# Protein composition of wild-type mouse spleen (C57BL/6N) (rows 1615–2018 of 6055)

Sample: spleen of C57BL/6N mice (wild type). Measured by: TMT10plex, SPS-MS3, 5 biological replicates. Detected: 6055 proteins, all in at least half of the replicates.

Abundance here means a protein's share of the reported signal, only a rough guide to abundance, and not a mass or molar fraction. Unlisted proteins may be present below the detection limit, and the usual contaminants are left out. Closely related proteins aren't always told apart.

1615. Srsf4 [Q8VE97] — 110 ppm
1616. Capn2 [O08529] — 110 ppm
1617. Ggt5 [Q9Z2A9] — 110 ppm
1618. Blmh [Q8R016] — 110 ppm
1619. Ide [Q9JHR7] — 110 ppm
1620. Smarcd2 [Q99JR8] — 110 ppm
1621. Mia2 [Q91ZV0] — 110 ppm
1622. Zpr1 [Q62384] — 110 ppm
1623. Pdxdc1 [A0A0R4J034] — 110 ppm
1624. Acot9/Acot10 [Q9R0X4] — 110 ppm
1625. Mri1 [Q9CQT1] — 110 ppm
1626. Ltbp2 [O08999] — 110 ppm
1627. Cox7a2 [P48771] — 110 ppm
1628. Specc1 [Q5SXY1] — 110 ppm
1629. Ighg2b [P01867] — 110 ppm
1630. Gm2a [Q60648] — 110 ppm
1631. Slc25a11 [Q9CR62] — 110 ppm
1632. Rcn2 [Q8BP92] — 110 ppm
1633. Igfbp7 [Q61581] — 110 ppm
1634. Lsm6 [P62313] — 110 ppm
1635. Nudt21 [Q9CQF3] — 110 ppm
1636. Bicd2 [Q921C5] — 110 ppm
1637. Farsa [Q8C0C7] — 110 ppm
1638. Psmd12 [Q9D8W5] — 110 ppm
1639. Prpsap1 [Q9D0M1] — 110 ppm
1640. Mars1 [Q68FL6] — 110 ppm
1641. Ikbkg [O88522] — 110 ppm
1642. Gmfb [Q9CQI3] — 110 ppm
1643. Nt5c3b [Q3UFY7] — 110 ppm
1644. Capza2 [P47754] — 110 ppm
1645. Prkar2a [P12367] — 110 ppm
1646. Cherp [Q8CGZ0] — 110 ppm
1647. Appl1 [Q8K3H0] — 110 ppm
1648. Aak1 [Q3UHJ0] — 110 ppm
1649. Pycr3 [Q9DCC4] — 110 ppm
1650. Cox7c [P17665] — 110 ppm
1651. Nucb2 [P81117] — 110 ppm
1652. Rps6ka1 [P18653] — 110 ppm
1653. Unc45a [Q99KD5] — 110 ppm
1654. Fetub [Q9QXC1] — 110 ppm
1655. Inf2 [Q0GNC1] — 110 ppm
1656. Fscn1 [Q61553] — 110 ppm
1657. Epn1 [Q80VP1] — 110 ppm
1658. H2ac20/Hist2h2aa1 [Q64523] — 110 ppm
1659. Cpq [Q9WVJ3] — 110 ppm
1660. Ifi203 [E9QAN9] — 110 ppm
1661. Stau1 [Q9Z108] — 110 ppm
1662. Clic4 [Q9QYB1] — 110 ppm
1663. Ppp1r10 [Q80W00] — 110 ppm
1664. Dnaja2 [Q9QYJ0] — 110 ppm
1665. Czib [Q8BHG2] — 110 ppm
1666. Smarca2 [Q6DIC0] — 110 ppm
1667. Kdm3b [Q6ZPY7] — 110 ppm
1668. Ncf2 [O70145] — 110 ppm
1669. Cad [B2RQC6] — 110 ppm
1670. Nol7 [Q9D7Z3] — 110 ppm
1671. Dctn4 [Q8CBY8] — 110 ppm
1672. Psmb10 [O35955] — 110 ppm
1673. Ado [Q6PDY2] — 110 ppm
1674. Gimap7 [Q8R379] — 110 ppm
1675. Edc4 [Q3UJB9] — 110 ppm
1676. Pdlim2 [Q8R1G6] — 110 ppm
1677. Rpl36 [P47964] — 110 ppm
1678. Rap1b [Q99JI6] — 110 ppm
1679. Adsl [P54822] — 110 ppm
1680. Lcp2 [Q60787] — 110 ppm
1681. Grk2 [Q99MK8] — 110 ppm
1682. Clic5 [Q8BXK9] — 110 ppm
1683. Ube2d3 [P61079] — 110 ppm
1684. Snrpa [Q62189] — 110 ppm
1685. Cox4i1 [P19783] — 110 ppm
1686. Prpsap2 [Q8R574] — 110 ppm
1687. Mtmr3 [Q8K296] — 110 ppm
1688. Mettl3 [Q8C3P7] — 100 ppm
1689. Igha [P01878] — 100 ppm
1690. Ehbp1l1 [Q99MS7] — 100 ppm
1691. Pnpo [Q91XF0] — 100 ppm
1692. Grap [Q9CX99] — 100 ppm
1693. Ppp4r2 [Q0VGB7] — 100 ppm
1694. Rnaseh2b [Q80ZV0] — 100 ppm
1695. Tbc1d15 [Q9CXF4] — 100 ppm
1696. Gclm [O09172] — 100 ppm
1697. Rasip1 [Q3U0S6] — 100 ppm
1698. Ethe1 [Q9DCM0] — 100 ppm
1699. Atg3 [Q9CPX6] — 100 ppm
1700. Snrpe [P62305] — 100 ppm
1701. Rps26 [P62855] — 100 ppm
1702. Sephs1 [Q8BH69] — 100 ppm
1703. Pxn [Q8VI36] — 100 ppm
1704. Ssbp1 [Q8R2K3] — 100 ppm
1705. Lgals9 [O08573] — 100 ppm
1706. Gmip [Q6PGG2] — 100 ppm
1707. Rab6a [P35279] — 100 ppm
1708. Snrpb2 [Q9CQI7] — 100 ppm
1709. Prps1 [Q9D7G0] — 100 ppm
1710. Psat1 [Q99K85] — 100 ppm
1711. Icam1 [P13597] — 100 ppm
1712. Tns2 [Q8CGB6] — 100 ppm
1713. Ncbp2 [Q9CQ49] — 100 ppm
1714. Crebbp [P45481] — 100 ppm
1715. Mrto4 [Q9D0I8] — 100 ppm
1716. Ppp1r2 [Q9DCL8] — 100 ppm
1717. Dtx3l [Q3UIR3] — 100 ppm
1718. Tapbp [Q9R233] — 100 ppm
1719. Clpp [O88696] — 100 ppm
1720. Plg [P20918] — 100 ppm
1721. Fyttd1 [Q91Z49] — 100 ppm
1722. Abi1 [Q8CBW3] — 100 ppm
1723. Taf7 [Q9R1C0] — 100 ppm
1724. Parva [Q9EPC1] — 100 ppm
1725. Larp4b [Q6A0A2] — 100 ppm
1726. Cc2d1a [Q8K1A6] — 100 ppm
1727. Mrpl33 [Q9CQP0] — 100 ppm
1728. Znf800 [Q0VEE6] — 100 ppm
1729. Wipf1 [Q8K1I7] — 100 ppm
1730. Limd1 [Q9QXD8] — 100 ppm
1731. Hnrnpll [Q921F4] — 100 ppm
1732. Nomo1 [Q6GQT9] — 100 ppm
1733. Nfya [P23708] — 100 ppm
1734. Pabpn1 [Q8CCS6] — 100 ppm
1735. Cmtr1 [Q9DBC3] — 100 ppm
1736. Usp8 [Q80U87] — 100 ppm
1737. Klc4 [Q9DBS5] — 100 ppm
1738. Ggct [Q9D7X8] — 100 ppm
1739. Mideas [E9Q2I4] — 100 ppm
1740. Sp3 [O70494] — 100 ppm
1741. Sntb1 [Q99L88] — 100 ppm
1742. Srrm1 [Q52KI8] — 100 ppm
1743. Rap1gds1 [E9Q912] — 100 ppm
1744. Atp5if1 [O35143] — 100 ppm
1745. Ythdc1 [E9Q5K9] — 100 ppm
1746. Stx7 [O70439] — 100 ppm
1747. Pfkl [P12382] — 100 ppm
1748. Plcl2 [Q8K394] — 100 ppm
1749. Inhca [Q9DBD0] — 100 ppm
1750. Serpina1e [Q00898] — 100 ppm
1751. Clip2 [Q9Z0H8] — 100 ppm
1752. Lgmn [O89017] — 99 ppm
1753. Pafah1b3 [Q61205] — 99 ppm
1754. Serpinb6b [O08804] — 99 ppm
1755. Foxk1 [P42128] — 99 ppm
1756. Q6PIU9 (Uncharacterized protein FLJ45252 homolog) — 99 ppm
1757. Eml2 [Q7TNG5] — 99 ppm
1758. Acp2 [P24638] — 99 ppm
1759. Adprs [Q8CG72] — 99 ppm
1760. Eloc [P83940] — 99 ppm
1761. Cdo1 [P60334] — 99 ppm
1762. Usp47 [Q8BY87] — 98 ppm
1763. Prp4k [Q61136] — 98 ppm
1764. Ncf4 [P97369] — 98 ppm
1765. Dis3l2 [Q8CI75] — 98 ppm
1766. Ube2m [P61082] — 98 ppm
1767. Lig3 [P97386] — 98 ppm
1768. Mrpl12 [Q9DB15] — 98 ppm
1769. Bacc1 [Q9DCT6] — 98 ppm
1770. Cwf19l1 [Q8CI33] — 98 ppm
1771. Ints12 [Q9D168] — 98 ppm
1772. Cdk11b [P24788] — 98 ppm
1773. Slpi [P97430] — 98 ppm
1774. Ptpa [P58389] — 98 ppm
1775. Rpf2 [Q9JJ80] — 98 ppm
1776. Lsm14a [Q8K2F8] — 98 ppm
1777. Copb1 [Q9JIF7] — 97 ppm
1778. Rae1 [Q8C570] — 97 ppm
1779. Ufd1 [P70362] — 97 ppm
1780. Anp32b [Q9EST5] — 97 ppm
1781. Taf4 [E9QAP7] — 97 ppm
1782. Pfdn4 [E9Q6U4] — 97 ppm
1783. Usp15 [Q8R5H1] — 97 ppm
1784. Faf1 [P54731] — 97 ppm
1785. Hnrnph2 [P70333] — 97 ppm
1786. Gbp5 [Q8CFB4] — 97 ppm
1787. Tubb2a [Q7TMM9] — 97 ppm
1788. Arih1 [Q9Z1K5] — 97 ppm
1789. Ep400 [Q8CHI8] — 97 ppm
1790. Smtn [Q921U8] — 96 ppm
1791. P06330 (Ig heavy chain V region AC38 205.12) — 96 ppm
1792. Stat5b [P42232] — 96 ppm
1793. Acp5 [Q05117] — 96 ppm
1794. Phf3 [B2RQG2] — 96 ppm
1795. Cryzl1 [Q921W4] — 96 ppm
1796. Rbm39 [Q8VH51] — 96 ppm
1797. Arid4a [F8VPQ2] — 96 ppm
1798. Atad3a [Q925I1] — 96 ppm
1799. Nemf [Q8CCP0] — 96 ppm
1800. Rpl22l1 [Q9D7S7] — 96 ppm
1801. Exoc7 [O35250] — 96 ppm
1802. Pstpip2 [Q99M15] — 96 ppm
1803. Cd36 [Q08857] — 96 ppm
1804. Fam32a [Q9CR80] — 96 ppm
1805. Sugp1 [Q8CH02] — 96 ppm
1806. Apip [Q9WVQ5] — 95 ppm
1807. Itch [Q8C863] — 95 ppm
1808. Ncoa5 [Q91W39] — 95 ppm
1809. Smc5 [Q8CG46] — 95 ppm
1810. Strn4 [P58404] — 94 ppm
1811. Ufl1 [Q8CCJ3] — 94 ppm
1812. Mbnl1 [A0A0A6YWB0] — 94 ppm
1813. Stxbp3 [Q60770] — 94 ppm
1814. Nfs1 [Q9Z1J3] — 94 ppm
1815. Dazap1 [Q9JII5] — 94 ppm
1816. Cul4a [Q3TCH7] — 94 ppm
1817. F5 [O88783] — 94 ppm
1818. Cops2 [P61202] — 94 ppm
1819. Nfatc2 [Q60591] — 93 ppm
1820. Wiz [O88286] — 93 ppm
1821. Ilf2 [Q9CXY6] — 93 ppm
1822. Gyg1 [Q9R062] — 93 ppm
1823. Agfg1 [Q8K2K6] — 93 ppm
1824. Nr3c1 [P06537] — 92 ppm
1825. Rcn3 [Q8BH97] — 92 ppm
1826. Esyt2 [Q3TZZ7] — 92 ppm
1827. Hectd1 [Q69ZR2] — 92 ppm
1828. Dctn3 [Q9Z0Y1] — 92 ppm
1829. Pnliprp1 [Q5BKQ4] — 92 ppm
1830. Fis1 [Q9CQ92] — 92 ppm
1831. Pik3ap1 [Q9EQ32] — 92 ppm
1832. Pls3 [Q99K51] — 92 ppm
1833. Cavin3 [Q91VJ2] — 92 ppm
1834. Mfge8 [P21956] — 92 ppm
1835. Pbdc1 [Q9D0B6] — 92 ppm
1836. Bzw1 [Q9CQC6] — 91 ppm
1837. Pgm3 [Q9CYR6] — 91 ppm
1838. Rab1a [P62821] — 91 ppm
1839. Snx18 [Q91ZR2] — 91 ppm
1840. Fgd3 [O88842] — 91 ppm
1841. Dock11 [A2AF47] — 91 ppm
1842. Nceh1 [Q8BLF1] — 91 ppm
1843. Sec24c [G3X972] — 91 ppm
1844. Elf2 [Q9JHC9] — 91 ppm
1845. Vrk3 [Q8K3G5] — 91 ppm
1846. S100a4 [P07091] — 91 ppm
1847. Cnot1 [Q6ZQ08] — 91 ppm
1848. Serpinb9 [O08797] — 91 ppm
1849. Chd3 [E9Q614] — 91 ppm
1850. Atxn2 [O70305] — 91 ppm
1851. Taf1 [Q80UV9] — 91 ppm
1852. Cyb5r3 [Q9DCN2] — 91 ppm
1853. Ctnnbl1 [Q9CWL8] — 91 ppm
1854. Mink1 [Q9JM52] — 91 ppm
1855. Rsf1 [E9PWW9] — 91 ppm
1856. Ist1 [Q9CX00] — 91 ppm
1857. Rrp15 [Q9CYX7] — 91 ppm
1858. Glrx [Q9QUH0] — 91 ppm
1859. Cdv3 [Q4VAA2] — 91 ppm
1860. Ogt [Q8CGY8] — 91 ppm
1861. Tnc [Q80YX1] — 90 ppm
1862. Adgre5 [Q9Z0M6] — 90 ppm
1863. Pf4 [Q9Z126] — 90 ppm
1864. Gltp [Q9JL62] — 90 ppm
1865. Cops3 [O88543] — 90 ppm
1866. Pdcd10 [Q8VE70] — 90 ppm
1867. Strn [O55106] — 90 ppm
1868. Wdr70 [Q3TWF6] — 90 ppm
1869. Ppil4 [Q9CXG3] — 90 ppm
1870. Rbm33 [Q9CXK9] — 90 ppm
1871. Isy1 [Q69ZQ2] — 89 ppm
1872. Nptn [P97300] — 89 ppm
1873. Bloc1s1 [O55102] — 89 ppm
1874. Copg1 [Q9QZE5] — 89 ppm
1875. Ddx41 [Q91VN6] — 89 ppm
1876. Arsb [P50429] — 89 ppm
1877. Fhod1 [Q6P9Q4] — 89 ppm
1878. Smu1 [Q3UKJ7] — 89 ppm
1879. Flot2 [Q60634] — 89 ppm
1880. Stk38 [Q91VJ4] — 89 ppm
1881. Rbm6 [S4R1W5] — 89 ppm
1882. Eif4e [P63073] — 89 ppm
1883. Sms [P97355] — 89 ppm
1884. Aarsd1 [Q3THG9] — 88 ppm
1885. Gmppb [Q8BTZ7] — 88 ppm
1886. Acot7 [Q91V12] — 88 ppm
1887. Akr1b10 [G5E895] — 88 ppm
1888. Mdc1 [Q5PSV9] — 88 ppm
1889. Gpkow [Q56A08] — 88 ppm
1890. Pum2 [Q80U58] — 88 ppm
1891. Znf622 [Q91VY9] — 88 ppm
1892. Bid [P70444] — 88 ppm
1893. Ppih [Q9D868] — 88 ppm
1894. Arpc5l [Q9D898] — 87 ppm
1895. Pkn1 [P70268] — 87 ppm
1896. Ndrg1 [Q62433] — 87 ppm
1897. Loxl1 [P97873] — 87 ppm
1898. Uvrag [Q8K245] — 87 ppm
1899. Ikzf1 [Q03267] — 87 ppm
1900. Mcpt8 [P43430] — 87 ppm
1901. Lztfl1 [Q9JHQ5] — 87 ppm
1902. Adss1 [P28650] — 87 ppm
1903. Rrs1 [Q9CYH6] — 87 ppm
1904. Serpina1b [P22599] — 87 ppm
1905. Srsf11 [Q3UIX4] — 87 ppm
1906. Afm [O89020] — 87 ppm
1907. Cactin [Q9CS00] — 86 ppm
1908. Champ1 [Q8K327] — 86 ppm
1909. Bola2 [Q8BGS2] — 86 ppm
1910. Crlf3 [Q9Z2L7] — 86 ppm
1911. Snx9 [Q91VH2] — 86 ppm
1912. Rpap3 [Q9D706] — 86 ppm
1913. Ngdn [Q9DB96] — 86 ppm
1914. Gapvd1 [Q6PAR5] — 86 ppm
1915. Phf2 [Q9WTU0] — 86 ppm
1916. Vps13c [Q8BX70] — 86 ppm
1917. Brk1 [Q91VR8] — 86 ppm
1918. Polr1e [Q8K202] — 86 ppm
1919. Rfx5 [Q9JL61] — 86 ppm
1920. RtcA [Q9D7H3] — 86 ppm
1921. Txndc17 [Q9CQM5] — 86 ppm
1922. Rpn2 [Q9DBG6] — 86 ppm
1923. Csnk2b [P67871] — 86 ppm
1924. Arpin [Q9D0A3] — 86 ppm
1925. Tceanc2 [Q8R2M0] — 86 ppm
1926. Drg1 [P32233] — 86 ppm
1927. Septin10 [Q8C650] — 86 ppm
1928. Fkbp1a [P26883] — 86 ppm
1929. Gnb1 [P62874] — 85 ppm
1930. Rfc1 [P35601] — 85 ppm
1931. Trappc8 [A0A286YCX6] — 85 ppm
1932. Xrcc5 [P27641] — 85 ppm
1933. Cux1 [P53564] — 85 ppm
1934. Cenpv [Q9CXS4] — 85 ppm
1935. Arf6 [P62331] — 85 ppm
1936. Atp2b1 [G5E829] — 85 ppm
1937. Ppat [Q8CIH9] — 85 ppm
1938. Ddi2 [A2ADY9] — 85 ppm
1939. Zcchc8 [Q9CYA6] — 85 ppm
1940. Ncaph [Q8C156] — 85 ppm
1941. Cryl1 [Q99KP3] — 85 ppm
1942. Ripk3 [Q9QZL0] — 84 ppm
1943. Mfap1b/Mfap1a [C0HKD9] — 84 ppm
1944. Mydgf [Q9CPT4] — 84 ppm
1945. Rbms1 [Q91W59] — 84 ppm
1946. Pold1 [P52431] — 84 ppm
1947. Mthfsl [L7N466] — 84 ppm
1948. Mrps9 [Q9D7N3] — 84 ppm
1949. Pmpca [Q9DC61] — 84 ppm
1950. Micall2 [Q3TN34] — 84 ppm
1951. Arhgap18 [Q8K0Q5] — 84 ppm
1952. Cttnbp2nl [Q99LJ0] — 84 ppm
1953. Nop14 [Q8R3N1] — 84 ppm
1954. Fkbp2 [P45878] — 84 ppm
1955. Nrdc [Q8BHG1] — 84 ppm
1956. Gid8 [Q9D7M1] — 84 ppm
1957. Rbm7 [Q9CQT2] — 84 ppm
1958. Casp6 [O08738] — 84 ppm
1959. Selenoh [Q3UQA7] — 84 ppm
1960. Atp6v1d [P57746] — 84 ppm
1961. Spi1 [P17433] — 83 ppm
1962. Scaf8 [Q6DID3] — 83 ppm
1963. Pdxk [Q8K183] — 83 ppm
1964. Sf3b5 [Q923D4] — 83 ppm
1965. Pom121 [Q8K3Z9] — 83 ppm
1966. Brd2 [Q7JJ13] — 83 ppm
1967. Aprt [P08030] — 83 ppm
1968. Pitpnb [P53811] — 83 ppm
1969. Uck1 [P52623] — 83 ppm
1970. Jak1 [P52332] — 83 ppm
1971. Sympk [Q80X82] — 83 ppm
1972. Lyar [Q08288] — 83 ppm
1973. Jpt2 [Q6PGH2] — 83 ppm
1974. Mta3 [Q924K8] — 83 ppm
1975. Tinagl1 [Q99JR5] — 83 ppm
1976. Arhgap9 [Q8QZW8] — 82 ppm
1977. Bcl7b [Q921K9] — 82 ppm
1978. Phf5a [P83870] — 82 ppm
1979. Rp2 [Q9EPK2] — 82 ppm
1980. Csnk2a1 [Q60737] — 82 ppm
1981. Gmpr2 [Q99L27] — 82 ppm
1982. Rbm12 [Q8R4X3] — 82 ppm
1983. Homer3 [Q99JP6] — 82 ppm
1984. Nfu1 [Q9QZ23] — 82 ppm
1985. Zc3h13 [E9Q784] — 82 ppm
1986. Rrp7a [Q9D1C9] — 82 ppm
1987. Cops5 [O35864] — 82 ppm
1988. Lzic [Q8K3C3] — 82 ppm
1989. Sfxn3 [Q91V61] — 82 ppm
1990. Rbm38 [Q62176] — 82 ppm
1991. Dync1li2 [Q6PDL0] — 81 ppm
1992. Pfdn5 [Q9WU28] — 81 ppm
1993. Mob4 [Q6PEB6] — 81 ppm
1994. Kdm5a [Q3UXZ9] — 81 ppm
1995. Lrch4 [Q921G6] — 81 ppm
1996. Fgd2 [Q8BY35] — 81 ppm
1997. Wdr33 [Q8K4P0] — 81 ppm
1998. Slfn1 [Q9Z0I7] — 81 ppm
1999. Rasal3 [Q8C2K5] — 81 ppm
2000. Atl3 [Q91YH5] — 81 ppm
2001. Retnlg [Q8K426] — 81 ppm
2002. Pold3 [Q9EQ28] — 81 ppm
2003. Camk1d [Q8BW96] — 81 ppm
2004. Ddx18 [Q8K363] — 81 ppm
2005. Map2k3 [O09110] — 81 ppm
2006. Map7d1 [A2AJI0] — 81 ppm
2007. Ptpn18 [Q61152] — 81 ppm
2008. Adar [Q99MU3] — 81 ppm
2009. Eif3g [Q9Z1D1] — 81 ppm
2010. Apoh [Q01339] — 81 ppm
2011. Nudt9 [Q8BVU5] — 80 ppm
2012. Fcrla [Q920A9] — 80 ppm
2013. Ndufb5 [Q9CQH3] — 80 ppm
2014. Arap1 [Q4LDD4] — 80 ppm
2015. Hars2 [Q99KK9] — 80 ppm
2016. Rftn1 [Q6A0D4] — 80 ppm
2017. Mbd3 [Q9Z2D8] — 80 ppm
2018. Nifk [Q91VE6] — 80 ppm